Ubc10 (Ubiquitin-conjugating enzyme E2-18 kDa) in Drosophila melanogaster

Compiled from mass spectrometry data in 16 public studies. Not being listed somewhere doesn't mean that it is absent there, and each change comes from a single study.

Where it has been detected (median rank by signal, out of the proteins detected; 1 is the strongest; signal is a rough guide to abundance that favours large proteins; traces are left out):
• prepupa	no. 880 of 6900 (1 study)
• S2R+ cells	no. 730 of 4200 (1 study)
• larva	no. 920 of 5100 (2 studies, 770 to 1100)
• preblastoderm embryo extract	no. 650 of 2500 (1 study)
• testis	no. 1200 of 5700 (1 study)
• head	no. 1100 of 4600 (4 studies, 620 to 1500)
• midgut	no. 910 of 2400 (1 study)
• whole body	no. 1200 of 3100 (3 studies, 860 to 2300)
• S2 cells	no. 790 of 1400 (1 study)
• S2 cells (Drosophila melanogaster with Cricket paralysis virus)	no. 880 of 1400 (1 study)
• embryo	no. 990 of 1600 (1 study)

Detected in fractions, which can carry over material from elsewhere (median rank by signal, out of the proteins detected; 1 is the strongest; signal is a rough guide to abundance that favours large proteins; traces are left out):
• L2-4 cells, soluble nuclear extract	no. 400 of 3800 (1 study)
• L2-4 cells, chromatin	no. 580 of 3400 (1 study)
• L2-4 cells, cytoplasm	no. 690 of 3300 (1 study)
• L2-4 cells, membranes	no. 1100 of 3900 (1 study)

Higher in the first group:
• salm knockdown vs wild type — indirect flight muscles of adult Drosophila melanogaster — 2.3× (n=2)

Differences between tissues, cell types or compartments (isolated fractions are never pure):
• jump muscle vs flight muscle — Drosophila melanogaster — 1.7× higher (n=2)